== Homo sapiens Vacuolar protein sorting-associated protein 4B (VPS4B) (entries 1 to 227 of 909) ==

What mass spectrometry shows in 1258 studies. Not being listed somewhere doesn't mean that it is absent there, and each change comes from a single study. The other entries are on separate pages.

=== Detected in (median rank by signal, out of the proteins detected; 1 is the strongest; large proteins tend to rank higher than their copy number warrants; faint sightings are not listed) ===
NLF cells: #140 of 3600 (1 study)
bronchial epithelial cells (Homo sapiens with Severe acute respiratory syndrome-related coronavirus): #270 of 5400 (1 study)
bronchial epithelial cells (Homo sapiens with Severe acute respiratory syndrome coronavirus 2): #280 of 5400 (1 study)
colon goblet cells: #380 of 6800 (1 study)
urothelial cells: #400 of 7500 (1 study)
urothelial cells (Homo sapiens with BK polyomavirus): #430 of 7500 (1 study)
vertebra bone marrow: #390 of 5400 (1 study)
cytotrophoblast progenitor cells: #290 of 2900 (1 study)
NBL-S cells: #330 of 3900 (1 study)
organotypic epidermis: #460 of 6700 (1 study)
MAST109 cells: #580 of 8700 (1 study)
sputum: #300 of 2200 (2 studies, 140 to 460)
pelvis bone marrow: #480 of 5500 (1 study)
low-grade serous ovarian carcinoma cell lines: #480 of 5500 (1 study)
transplanted colon organoids: #440 of 4700 (1 study)
NCI-H660 cells: #640 of 9500 (1 study)
Mast97 cells: #620 of 8700 (1 study)
skin organoid epidermis: #580 of 7100 (1 study)
limbal epithelial stem cells: #440 of 4100 (1 study)
HK-2 cells (Homo sapiens with Severe acute respiratory syndrome coronavirus 2): #460 of 4300 (1 study)
H441 cells: #610 of 7600 (3 studies, 480 to 2100)
KCNR cells: #680 of 8700 (1 study)
lymphoma cell lines: #720 of 9100 (1 study)
T-ALL cells: #660 of 7500 (1 study)
EBC-1 cells: #540 of 5000 (2 studies, 340 to 730)
bronchial epithelial cells: #480 of 3600 (2 studies, 290 to 680)
gingival crevicular fluid (Homo sapiens with microbial community): #410 of 2500 (1 study)
HaCaT cells (Homo sapiens with Human alphaherpesvirus 1): #640 of 5800 (1 study)
memory T cells: #640 of 5500 (1 study)
luminal progenitor cells: #670 of 5800 (1 study)
iPSC-derived myoblasts: #660 of 5700 (1 study)
pancreatic cancer cells: #700 of 6300 (3 studies, 490 to 3200)
oral squamous cell carcinoma: #600 of 4600 (1 study)
BT-474 cells: #690 of 5800 (4 studies, 530 to 1200)
colon cancer cells: #720 of 6100 (1 study)
HCT-15 cells: #710 of 5900 (2 studies, 660 to 760)
naive T cells: #690 of 5400 (1 study)
dermal microvascular endothelial cells: #780 of 6700 (2 studies, 620 to 930)
fibroblasts (Homo sapiens with human cytomegalovirus): #780 of 6600 (1 study)
B cells: #670 of 4900 (2 studies, 480 to 860)
blood neutrophils: #560 of 3500 (10 studies, middle half 450 to 660)
stem cell-derived islets: #660 of 4700 (1 study)
urine: #400 of 1700 (8 studies, middle half 360 to 500)
BT-549 cells: #740 of 5900 (4 studies, 490 to 1700)
SKM-1 cells: #750 of 6000 (1 study)
HGEK-16 gingival keratinocytes (Homo sapiens with Aggregatibacter actinomycetemcomitans): #560 of 3300 (1 study)
renal proximal tubular epithelial cells (Homo sapiens with BK polyomavirus): #860 of 7500 (1 study)
peripheral blood mononuclear cells: #760 of 5900 (5 studies, 230 to 1700)
cholangiocytes: #870 of 7500 (1 study)
COR-L24 cells: #920 of 8500 (1 study)
neutrophils: #540 of 2900 (5 studies, 470 to 1000)
renal proximal tubular epithelial cells: #880 of 7500 (1 study)
H1299 cells: #860 of 7300 (3 studies, 460 to 1800)
OPM-2 cells: #920 of 8100 (1 study)
ME-1 cells: #780 of 5800 (1 study)
trophectoderm-like cells: #960 of 8600 (1 study)
iPSC-derived microglia: #830 of 6500 (3 studies, 730 to 980)
EGI-1 cells: #790 of 5800 (1 study)
VL-17A cells: #820 of 6100 (1 study)
K029A cells: #850 of 6600 (1 study)
esophagus: #620 of 3400 (5 studies, 420 to 770)
MV4-11 cells: #840 of 6300 (6 studies, 540 to 1700)
lentoid bodies: #1000 of 8700 (1 study)
MM.1S cells: #800 of 5600 (8 studies, middle half 770 to 1300)
HL-60 cells: #790 of 5400 (5 studies, 470 to 1500)
PLB-985 cells: #840 of 5900 (1 study)
skull bone marrow: #720 of 4300 (1 study)
epidermis: #520 of 2200 (2 studies, 470 to 580)
trophoblast stem cells: #730 of 4400 (1 study)
UM-UC-3 cells: #710 of 4100 (2 studies, 460 to 970)
MM6 cells: #860 of 5900 (1 study)
CD3+ T cells: #620 of 3100 (1 study)
THP-1 macrophages (Homo sapiens with Vaccinia virus): #950 of 7200 (1 study)
HFFF2 cells (Homo sapiens with Human betaherpesvirus 5): #930 of 6800 (1 study)
white blood cells: #520 of 2100 (2 studies, 370 to 670)
SK-N-SH cells (Homo sapiens with Severe acute respiratory syndrome coronavirus 2): #770 of 4600 (1 study)
KM12L4a cells: #860 of 5600 (1 study)
JJN-3 cells: #1100 of 8400 (1 study)
tear fluid: #600 of 2700 (6 studies, 470 to 680)
exocrine pancreas: #950 of 6700 (1 study)
LP-1 cells: #1000 of 8100 (1 study)
Ewing sarcoma xenograft tumors (Homo sapiens with Mus musculus): #860 of 5600 (1 study)
epidermis of skin equivalent: #700 of 3700 (1 study)
CD8+ T cell clones: #620 of 2800 (1 study)
Calu-3 cells (Homo sapiens with Severe acute respiratory syndrome coronavirus 2): #1000 of 7400 (4 studies, 700 to 1700)
SKOV3-IP1 cells: #930 of 6300 (1 study)
microglia: #1000 of 7200 (1 study)
EOL-1 cells: #900 of 5900 (1 study)
colorectal adenoma: #850 of 5200 (2 studies, 500 to 1200)
ocular surface: #470 of 1600 (1 study)
chronic lymphocytic leukemia cells: #730 of 3800 (3 studies, 600 to 1400)
MEL202 R625G-DEG cells: #1100 of 7900 (1 study)
WM239A cells: #1000 of 7200 (1 study)
HFFF-TERT fibroblasts: #1000 of 6900 (2 studies, 910 to 1100)
TIG-3 cells: #980 of 6700 (1 study)
HLE-B3 cells: #820 of 4600 (1 study)
peripheral blood leukocytes: #770 of 4100 (1 study)
RD cells (Homo sapiens with Enterovirus A71): #620 of 2600 (1 study)
HFFF-TERT fibroblasts (Homo sapiens with Vaccinia virus): #1000 of 6900 (2 studies, 930 to 1100)
stratum corneum: #720 of 3500 (1 study)
RS4;11 cells: #930 of 5800 (1 study)
HGEK-16 gingival keratinocytes (Homo sapiens with Aggregatibacter aphrophilus with Aggregatibacter actinomycetemcomitans): #700 of 3300 (1 study)
HaCaT cells: #610 of 2500 (9 studies, middle half 560 to 710)
OCI-AML3 cells: #800 of 4300 (3 studies, 670 to 1000)
iPSC-derived astrocytes (Homo sapiens with JC polyomavirus): #1100 of 7600 (1 study)
BeWo b30 cells: #780 of 4000 (1 study)
midbrain organoids: #980 of 6300 (1 study)
92-1 cells: #670 of 2900 (1 study)
AMO-1 cells: #780 of 3900 (2 studies, 630 to 930)
T2 cells: #860 of 4700 (1 study)
hTERT RPE-1 cells: #1100 of 7100 (3 studies, 860 to 1400)
liver metastasis: #1100 of 7000 (1 study)
HFFF2 cells: #1000 of 6700 (1 study)
HGEK-16 gingival keratinocytes (Homo sapiens with Aggregatibacter aphrophilus): #730 of 3300 (1 study)
N/TERT keratinocytes: #880 of 4700 (1 study)
RC-K8 cells: #1100 of 7800 (1 study)
pancreatic duct-like organoids: #930 of 5200 (2 studies, 900 to 950)
iPSC-derived macrophages: #870 of 4500 (4 studies, 310 to 1600)
QH cells: #770 of 3500 (1 study)
conventional CD4+ T cells: #710 of 3000 (1 study)
GSC456 glioblastoma stem cells: #1100 of 7000 (1 study)
leukemic stem/progenitor cells: #1200 of 7800 (1 study)
SIG-M5 cells: #1000 of 5800 (1 study)
GP2d cells: #1000 of 6200 (1 study)
fibroblasts (Homo sapiens with Human betaherpesvirus 5): #1100 of 6900 (1 study)
Ewing sarcoma cells: #1100 of 7300 (1 study)
PC-3 cells: #1000 of 5800 (10 studies, middle half 880 to 1100)
iPSC-derived endothelial cells: #1100 of 6700 (1 study)
regulatory T cells: #740 of 3100 (1 study)
blood platelets: #680 of 2600 (4 studies, 380 to 1000)
OCI-AML5 cells: #1000 of 5900 (1 study)
Mono-Mac-6 cells: #1000 of 6000 (1 study)
KG-1 cells: #1000 of 6000 (1 study)
mature monocyte-derived dendritic cells (Homo sapiens with human herpesvirus 2): #840 of 3800 (1 study)
MOLT-4 cells: #1000 of 5600 (2 studies, 910 to 1100)
KG-1a cells: #1000 of 6000 (1 study)
HUVEC: #1100 of 6300 (6 studies, 840 to 1800)
CD4+ T cells: #980 of 5200 (4 studies, 470 to 2700)
epidermal keratinocytes: #690 of 2600 (2 studies, 580 to 800)
gastric tumor tissue immune cells: #560 of 1600 (1 study)
metastatic pancreatic ductal adenocarcinoma tumor: #1100 of 7000 (1 study)
RPMI-8226 cells: #960 of 4900 (3 studies, 580 to 1500)
AML blasts: #1000 of 5800 (2 studies, 910 to 1200)
PL-21 cells: #1100 of 5700 (1 study)
HFFF-TERT fibroblasts (Homo sapiens with Human betaherpesvirus 5): #1200 of 7000 (2 studies, 690 to 1600)
fibroblasts (Homo sapiens with Murine respirovirus): #1200 of 7300 (1 study)
HT-29 cells: #1200 of 7100 (6 studies, 470 to 2000)
ML-2 cells: #1100 of 5800 (1 study)
CD8+ CAR-T cells: #1100 of 6400 (1 study)
Hs 578T cells: #1100 of 5600 (2 studies, 480 to 1600)
SH-SY5Y cells: #1200 of 7500 (13 studies, middle half 950 to 1700)
pleura: #1100 of 5500 (1 study)
U937 cells: #1000 of 5400 (6 studies, 970 to 1500)
cervix: #310 of 460 (1 study)
JeKo-1 cells: #1100 of 5500 (1 study)
head and neck squamous cell carcinoma tumor: #1400 of 9200 (1 study)
AML cells: #1100 of 5800 (4 studies, 900 to 1900)
keratinocytes: #920 of 4100 (6 studies, 350 to 1100)
fibroblasts: #1200 of 6800 (5 studies, 510 to 3100)
CD4+CCR6+ T cells: #1000 of 5000 (1 study)
AC16 cells (Homo sapiens with Severe acute respiratory syndrome coronavirus 2): #960 of 4400 (1 study)
HCA2 fibroblasts: #640 of 2000 (1 study)
HGEK-16 gingival keratinocytes: #810 of 3100 (1 study)
lung tumor: #1000 of 4700 (5 studies, 670 to 3100)
TEX cells: #1200 of 6800 (1 study)
skin: #860 of 3400 (9 studies, middle half 790 to 1200)
internal thoracic artery endothelial cells: #810 of 3000 (1 study)
tumor: #1200 of 6200 (1 study)
NB4 cells: #1000 of 4900 (2 studies, 1000 to 1100)
T47D cells: #1000 of 4800 (7 studies, 460 to 2500)
ovarian tumor: #1300 of 7300 (3 studies, 1300 to 1500)
pancreatic tumor: #1300 of 8200 (2 studies, 1300 to 1400)
WaGa cells (Homo sapiens with Merkel cell polyomavirus): #960 of 4200 (1 study)
platelets: #860 of 3300 (6 studies, 420 to 980)
1BR3-hTERT cells: #1300 of 7400 (1 study)
KARPAS-45 cells: #870 of 3400 (1 study)
urothelial tumoroids: #930 of 3800 (1 study)
NALM-6 cells: #1400 of 8100 (1 study)
HPB-ALL cells: #860 of 3200 (1 study)
pancreatic islets: #1000 of 4700 (3 studies, 970 to 1400)
cultured cancer cells: #1400 of 8300 (1 study)
LOUCY cells: #910 of 3600 (1 study)
LM2 cells: #1300 of 7400 (1 study)
THP-1 cells (Homo sapiens with Semliki Forest virus): #1100 of 4900 (1 study)
CD8+ T cells: #740 of 2400 (4 studies, 670 to 1400)
intestinal epithelial cell monolayers: #1100 of 5500 (1 study)
ALL-SIL cells: #870 of 3300 (1 study)
SD-1 cells: #1200 of 5700 (1 study)
mobilized peripheral blood CD34+ cells: #1400 of 8300 (1 study)
HUVEC-CS cells: #1200 of 5900 (1 study)
HBEC3-KT cells: #1000 of 4600 (1 study)
Kasumi-1 cells: #1000 of 4500 (3 studies, 980 to 1100)
monocyte-derived mature dendritic cells (Homo sapiens with Human alphaherpesvirus 2): #960 of 3900 (1 study)
monocytes (Homo sapiens with Zika virus): #830 of 2800 (1 study)
pluripotent stem cells: #1200 of 5600 (1 study)
brain microvascular endothelial cells: #1100 of 4900 (5 studies, 1000 to 3100)
melanoma: #1300 of 7300 (3 studies, 910 to 1500)
articular chondrocytes: #1300 of 7200 (1 study)
BJ-5ta cells: #1200 of 6400 (1 study)
trigeminal ganglion: #750 of 2300 (1 study)
THP-1 cells: #1100 of 4800 (16 studies, middle half 950 to 1300)
adrenal gland: #1300 of 6300 (3 studies, 670 to 1800)
Flp-In T-REx 293 cells: #1400 of 8300 (1 study)
colon mucosa: #970 of 3700 (4 studies, 860 to 1000)
AC16 cells: #1300 of 6500 (2 studies, 790 to 1800)
induced regulatory T cells: #940 of 3500 (1 study)
MD55A3 cells: #1400 of 7700 (1 study)
THP-1 macrophages: #1000 of 4000 (10 studies, middle half 920 to 1300)
endothelial cells: #1000 of 4300 (1 study)
glioblastoma tumor: #900 of 3100 (1 study)
pancreatic neuroendocrine neoplasm: #1300 of 7000 (1 study)
Jurkat cells: #1100 of 5000 (18 studies, middle half 840 to 1500)
SEM cells: #1400 of 8100 (1 study)
esophageal epithelium: #800 of 2500 (1 study)
intermediate monocytes: #1000 of 4100 (1 study)
ARPE-19 cells: #1300 of 6600 (2 studies, 1200 to 1500)
P12-ICHIKAWA cells: #930 of 3300 (1 study)
lung adenocarcinoma cells: #1400 of 7100 (2 studies, 800 to 1900)
dental pulp stem cells: #1100 of 4400 (1 study)
Burkitt lymphoma tumor: #1100 of 4900 (1 study)
choroid plexus organoids: #1300 of 6300 (1 study)
substantia nigra: #1200 of 5000 (2 studies, 630 to 1700)
subcutaneous adipose tissue: #1000 of 3900 (3 studies, 950 to 1400)
mature monocyte-derived dendritic cells (Homo sapiens with human herpesvirus 1): #1000 of 3800 (1 study)
MOLM-13 cells: #1100 of 4800 (4 studies, 720 to 2400)
gastric tumor tissue: #630 of 1500 (1 study)
air-liquid interface bronchial epithelial cultures (Homo sapiens with Rhinovirus C): #720 of 1900 (1 study)